Lipids of mouse feces (wild-type C57BL/6J, positive ion mode)

Feces from young adult male wild-type C57BL/6J mice were extracted with methanol and chloroform and analysed by reversed-phase LC-MS/MS in positive ion mode, with annotation in MS-DIAL. The material contains diet residues, host secretions and a large bacterial biomass.

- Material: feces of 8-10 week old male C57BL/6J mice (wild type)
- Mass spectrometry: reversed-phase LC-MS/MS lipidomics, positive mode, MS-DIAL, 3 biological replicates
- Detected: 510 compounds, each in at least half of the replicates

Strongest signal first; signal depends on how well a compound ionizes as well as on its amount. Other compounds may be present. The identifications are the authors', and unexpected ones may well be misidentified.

PE 15:0_15:0; PE 15:0_16:0; Cer 35:0;O4; PI-Cer 34:0;O3; PE 14:0_15:0; Cer-AP t18:0/24:0+O; LPC 16:0; PI-Cer d35:0;O; HexCer 18:0;O3/24:0;O; LPC 18:0; Cer 36:0;O4; SISE 18:2; DG 18:2_18:2; Cer 20:1;O2/31:2; CE 18:2; NAE 17:1; MG 18:1.
Cer 18:0;O2/16:0;O; PE 15:0_18:2; Cer 18:0;O2/17:0;O; Cer 17:0;O2/25:0;O; PC 16:0_18:2; Cer 18:1;O2/16:0; DG 18:1_18:2; LPE 18:0; HexCer 18:0;O2/16:0;O; Phytosphingosine; Cer 18:1;O2/24:1; Sphingosine; TG 18:2_18:2_18:2; DG 16:0_18:2; NAAGS 15:0/17:0; Cer 18:0;O3/22:0;O; TG 18:1_18:2_18:2.
PE 16:0_18:2; SM 18:1;O2/16:0; NAE 20:5; DG 18:1_18:1; BMP 22:6_22:6; HexCer 18:0;O3/23:0;O; TG 16:0_18:2_18:2; PI-Cer 33:0;O3; Cer 18:0;O3/24:1;O; NAAO 14:0/16:0; Cer-AP t18:1/24:0+O; PC 16:0_18:1; NAAGS 15:0/16:0; NAAO 15:0/16:0; DG O-18:2_16:0; Cer 18:0;O3/26:0;O; LPE 16:0.
NAAO 15:0/17:0; CE 19:1; STSE 18:2; Cer 18:0;O3/25:0;O; Cer 18:0;O3/23:0;O; LPE O-18:1; DG 16:0_18:1; HexCer 18:0;O3/22:0;O; HexCer 18:0;O3/24:1;O; HexCer 18:1;O2/16:0;O; CE 18:1; LPC 18:1; PE 30:0; Cer 18:1;O2/24:0; CoQ9; Cer 18:1;O2/18:3; TG 18:1_18:1_18:2.
HexCer 18:0;O3/16:0;O; Cer 18:0;O2/26:0; Sphinganine; CE 20:5; Cer 18:1;O2/26:2;O; TG 16:0_18:1_18:2; PE 31:0; PE 16:0_18:1; Cer 18:1;O2/24:0;O; LPC 18:2; LPC 24:1; HexCer 20:0;O3/24:0;O; PC 16:0_22:6; CE 22:6; LPE 15:0; NAAG 15:0/16:0; SISE 18:1.
PC 18:2_18:2; AHexSIS 16:0; PI-Cer 36:3;O3; Cer 18:0;O2/24:0; PC 18:1_18:2; CE 21:2; Cer 18:1;O2/26:0; Cer 17:0;O2/16:0;O; DG 20:5_22:6; NAE 20:4; PE 15:0_17:0; Cer 18:1;O2/22:0; HexCer 42:0;O3; LPE O-20:0; DG 18:2_18:3; PI-Cer 37:3;O3; PE 35:4.
PC 34:3; NAAG 15:0/17:0; PC 18:0_18:2; HexCer 20:0;O3/23:0;O; PE 14:0_18:2; PC 36:5; Sphingosine 17:1; PE 14:0_14:0; TG 18:1_18:2_18:3; PC 16:0_16:0; Cer 17:1;O2/26:0; TG 16:0_16:0_18:2; PE 15:0_18:1; PI-Cer 36:0;O3; CE 16:0; PE 34:1; PG 16:0_18:1.
DG O-19:2_20:0; Cer 18:0;O3/16:0;O; TG 16:0_18:1_18:1; Cer 18:0;O2/16:0; HexCer 18:0;O3/20:0;O; PC 36:4; Cer 18:1;O2/26:0;O; LPE O-20:1; TG 18:0_18:2_18:3; SM 34:1;O3; DG 18:0_18:1; NAE 17:2; PE 29:0; Cer 18:1;O2/22:0;O; PC O-39:1; PE 35:5; SISE 16:0.
LPE O-18:0; TG 16:0_18:1_18:3; PE 15:0_21:1; Cholesterol; PE O-35:1; DG O-18:2_18:1; Cer 18:1;O2/26:3; SL 35:1;O3; TG 18:0_18:1_18:2; DG O-18:0_18:0; NAE 18:2; PG 15:0_15:0; MG 22:1; NAAO 14:0/15:0; Cer 18:0;O3/26:1;O; SL 34:1;O3; SM 34:0;O2.
PE 32:0; Cer 18:1;O2/23:0; DG 15:0_15:0; Cer 20:1;O2/26:3; BMP 18:2_22:6; Cer-AP t18:1/25:0+O; LPC 24:0; NAE 19:2; HexCer 17:0;O2/23:0;O; TG 18:2_18:2_18:3; Cer 17:0;O2/26:0; LPE O-18:2; MG 24:0; DGDG 16:0_18:1; PE P-16:0/18:1; SL m17:0/16:1+O; Cer 17:1;O2/26:0;O.
Cer 21:0;O2/13:1; SL m18:0/15:0; LPC 26:1; Cer 18:0;O2/22:0; PC O-34:5; DG O-18:1_18:1; LPE O-16:1; Cer 20:0;O2/18:0; DG O-18:0/20:0; DG O-18:0/20:1; PC 39:5; MG 26:4; PG 18:0_18:1; HexCer 18:1;O2/24:1; DG O-16:1_16:0; HexCer 18:1;O2/24:0;O; TG 16:0_18:2_18:3.
DG O-16:0/20:1; Cer 17:1;O2/28:3; Cer 18:1;O2/26:2; Cer 19:0;O2/17:0;O; PG 15:0_16:0; PE 34:2; PC 34:2; PC 33:0; PE 32:1; Cer 18:1;O2/18:1; MG 20:1; NAAG 16:0/18:1; Cer 18:1;O2/25:0;O; TG 16:0_18:0_18:3; Cer 18:1;O2/22:1; AHexCAS 16:0; PC 36:1.
DG O-18:3_16:0; DG 20:5_20:5; CAR 18:1; CE 20:4; NAAO 16:0/17:0; SHexCer 42:2;O2; Cer 18:1;O2/18:0; LPC 19:0; AHexSTS 16:0; Cer-AP t18:1/23:0+O; SISE 18:0; PC 38:6; Cer 18:1;O2/24:2; SM 43:4;O2; Cer 20:1;O2/18:0; PC 18:1_18:1; BRSE 18:2.
TG 16:0_16:0_18:1; DG O-18:0_22:0; DG 20:0_22:0; CAR 18:0; Cer 18:0;O3/20:0;O; HexCer 17:1;O3/17:0;O; PC O-33:1; LPE 18:2; CE 21:1; PI-Cer 35:3;O3; PG 16:0_19:1; Cer 33:0;O4; CAR 16:0; Cer 18:0;O2/23:0; PE 36:5; DG O-18:2_14:0; PE 33:2.
LPC O-16:1; NAAGS 14:0/16:0; HexCer 18:1;O2/22:0;O; AHexSIS 18:2; CE 18:3; PI-Cer 32:0;O3; SL m18:0/16:0; Cer 18:1;O2/23:0;O; PE 16:0_16:0; SM 18:1;O2/24:1; Cer 20:1;O2/26:0; DG 15:0_16:0; PE 34:4; PE 31:1; Cer-AP t18:1/22:0+O; DG O-16:1_15:0; STSPE.
LPE 18:1; PC 34:1; PG 18:1_18:1; MGDG 16:0_18:1; PE 37:6; HexCer 18:1;O3/24:0;O; Cer 14:1;O2/24:1; LPE 14:0; CE 20:0; Cer 16:0;O2/16:0;O; DG O-18:0_16:0; PE 33:3; PE P-18:1/18:1; Cer 18:0;O2/18:0; CASE 16:0; AHexSIS 18:1; PC O-35:4.
Cer 18:0;O2/18:1; DG O-18:1_16:0; PE 18:0_18:2; LPC 20:1; PC 38:5; LPC O-16:0; BRSHex; CoQ10; LPC 20:0; PG 38:2; PC O-34:2; CE 18:0; Cer 17:1;O2/16:0; PG 33:0; DG O-18:2_15:0; PE 36:3; PC O-38:1.
PE 15:0_20:5; DG 16:0_18:3; DG 22:1_20:5; PC 33:2; HexCer 18:1;O2/23:0;O; Cer 20:1;O2/26:0;O; PE 35:2; Cer 18:1;O2/14:0; PE 34:5; PE O-36:2; PC 38:3; Cer 18:1;O2/16:1; MGDG 16:0_18:2; SHexCer 18:1;O2/16:0;O; CE 22:1; DG O-18:1_15:0; CAR 18:2.
PG 33:1; Cer 18:1;O2/18:2; NAE 20:3; Cer 18:1;O2/18:0;O; CE 16:1; PI-Cer 35:1;O3; SM 34:0;O3; DG O-20:1_22:0; HexCer 18:1;O2/20:0;O; PG 18:1_19:1; LPC 22:1; LPE 24:0; Cer 43:0;O4; PE 27:0; AHexSIS 18:0; PE 33:0; PE 33:1.
CAR 23:0; AHexCS 16:0; MGDG O-16:0_15:0; HexCer 18:0;O3/25:1;O; PC O-34:1; PG 30:0; Cer 18:1;O2/20:4; PC 38:4; NAE 19:1; PE 34:3; HexCer 18:0;O3/18:0;O; PC 36:3; PE 35:3; LPE 17:0; Cer 18:1;O2/34:1;O; HexCer 45:0;O4; PC 39:6.
SM 42:1;O2; PE 36:1; BMP 20:5_22:6; MGDG 15:0_18:0; BMP 16:0_16:0; Cer 20:1;O2/28:3; Cer 18:1;O2/26:1; NAAO 13:0/15:0; PE P-18:0/20:4; AHexCAS 18:2; DGDG 16:0_18:2; PE 38:1; DG O-20:0_22:0; AHexCS 20:4; PG 29:0; DG 16:0_20:5; PE P-16:0/22:6.
DGDG 18:1_18:1; Cer 18:0;O3/27:0;O; DG 20:0_22:1; DG 14:0_20:5; PE 38:6; DGDG 16:0_16:0; LPE O-22:2; MGDG 16:0_16:0; LPC O-18:1; HexCer 43:0;O3; DGDG 16:0_19:1; DG 20:1_22:6; PS 30:0; HexCer 18:1;O2/18:0;O; Cer 46:0;O4; PE 30:1; BMP 18:1_22:6.
DGDG 14:0_16:0; DG 18:3_18:3; PC O-41:4; LPE O-22:0; MGDG 13:0_17:0; HexCer 17:0;O3/22:0;O; PE P-18:1/20:4; PG 16:0_16:1; CAR 20:5; PI 31:0; ADGGA 16:0/16:0_18:2; PE 31:2; PC O-36:6; DG O-20:0_22:1; SL 18:0/17:0;O; PC 33:1; AHexCAS 18:1.
DG 14:0_15:0; Cer 18:0;O3/18:0;O; PG 16:0_18:0; DG 18:1_20:5; DG 22:1_22:6; PC O-36:5; DGGA 16:0_18:2; PC 40:7; DG 22:0_22:0; PC 35:0; Hex2Cer 18:1;O2/24:1; LPE O-22:1; PE 38:4; HexCer 40:1;O2; LPC 17:0; DCAE 16:0; CAR 22:1.
DGDG 18:1_18:3; SHexCer 18:1;O2/16:0; LPC 22:6; CAR 20:1; PE 32:2; Cer 17:1;O2/28:0; SM 20:3;O2/21:1; AHexSTS 18:2; DG 22:6_22:6; SL m17:0/15:0; DG 14:0_18:1; LPE 20:1; PC 36:2; PE 36:4; LPE O-24:2; PC O-34:3; Cer 18:1;O2/31:0.
AHexSIS 18:3; Cer 21:1;O2/17:2; DG 16:1_20:5; DG O-16:1_14:0; CAR 16:1; BMP 16:0_18:2; AHexCAS 18:0; NAAG 16:1/19:0; HexCer 18:1;O2/24:1;O; BMP 20:0_22:6; ADGGA 16:0/18:2_18:2; Cer 18:1;O2/17:0; PI 38:4; DG 15:0_18:2; HexCer 18:1;O2/16:0; Cer 18:0;O2/27:0; TG 20:1_18:2_18:2.
PE P-16:0/18:2; TG 16:0_18:1_20:1; PE 35:1; HexCer 17:0;O3/24:1;O; BMP 18:2_18:2; CE 24:1; DG 16:1_18:2; BMP 18:1_18:1; MGDG 18:1_18:1; PI 34:1; PI 36:2; PC O-40:7; DG 18:2_20:5; Cer 39:0;O4; MGDG 16:0_16:1; LPC 14:0; DGDG 14:0_18:1.
HexCer 18:2;O2/20:0;O; HexCer 18:0;O3/22:1;O; PE 40:6; LPE 22:6; PI-Cer 36:1;O3; PI 36:3; DG 14:0_18:2; PE 36:2; PC O-36:2; PE P-18:1_20:0; SL 18:0/18:3; DG 22:0_18:2; PE P-18:1/18:2; SM 37:3;O2; SL 17:0/18:3; HexCer 37:0;O3; PC 51:10.
PG 35:2; PC 36:0; DG 16:0_22:6; DG 22:1_22:1; MGDG 15:0_17:0; DG 20:1_20:5; TG 16:0_18:3_18:3; DG 18:1_22:6; PC O-23:5; TG 18:1_20:5_20:5; PE 16:0_17:0; PE 34:0; TG 18:1_18:1_20:5; DGDG 14:0_17:0; CE 15:0; TG 16:1_16:1_18:4; TG 16:0_20:0_18:1.
TG 16:0_18:1_22:1; TG 18:1_18:1_20:1; DG O-20:3_18:0; TG 18:1_20:1_20:5; PG 38:1; TG 18:0_18:1_18:1; TG 18:1_18:2_20:5; TG 16:0_20:0_22:6; TG 18:1_20:5_22:6; TG 18:1_22:1_20:5; TG 8:0_8:0_12:0; DG 15:0_17:0; TG 18:1_20:1_22:6; TG 16:0_18:0_22:3; PE 16:0_17:1; LPE 17:1; DGDG 14:0_18:0.

Bacterial membrane lipids lead, notably odd-chain PE 15:0_15:0 and PE 15:0_16:0 and phosphoinositol ceramides, alongside hydroxylated ceramides and N-acyl amino acid lipids. Sitosterol esters (SISE), sitosterol and campesterol glycoside esters and galactolipids come from plant material in the diet.